## At2g35820 – Uncharacterized protein At2g35820 in Arabidopsis thaliana [AT2G35820]

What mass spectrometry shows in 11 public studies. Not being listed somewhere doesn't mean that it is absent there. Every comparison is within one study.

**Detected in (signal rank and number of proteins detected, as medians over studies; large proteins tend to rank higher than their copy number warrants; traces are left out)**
* whole plant  rank 2900 of 8500 (2 studies, 2500 to 3200)
* leaf epidermis  rank 2100 of 3700 (1 study)
* seedling  rank 2900 of 5800 (7 studies, 1600 to 4500)
* leaf epidermis (Arabidopsis thaliana with Fusarium graminearum)  rank 2400 of 3600 (1 study)
* seed  rank 3800 of 7800 (1 study)

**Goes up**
* 24 h white light vs 0 h (etiolated) [whole seedlings of Arabidopsis thaliana Col-0 grown 3 days in the dark]: 1.6x (n=3)
* 72 h white light vs 0 h (etiolated) [whole seedlings of Arabidopsis thaliana Col-0 grown 3 days in the dark]: 1.6x (n=3)
* carbon starvation vs control with carbon, in atg8 nine-gene mutant [Arabidopsis thaliana plants]: 1.6x (n=4)

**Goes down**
* nitrogen starvation vs control with nitrogen [Arabidopsis thaliana Col-0 plants]: 5.8x (n=4)
* nitrogen starvation vs control with nitrogen, in atg5 knockout [Arabidopsis thaliana plants]: 2.8x (n=4)
* nitrogen starvation vs control with nitrogen, in atg7 knockout [Arabidopsis thaliana plants]: 1.9x (n=4)
* nitrogen starvation vs control with nitrogen, in atg8 nine-gene mutant [Arabidopsis thaliana plants]: 2.6x (n=4)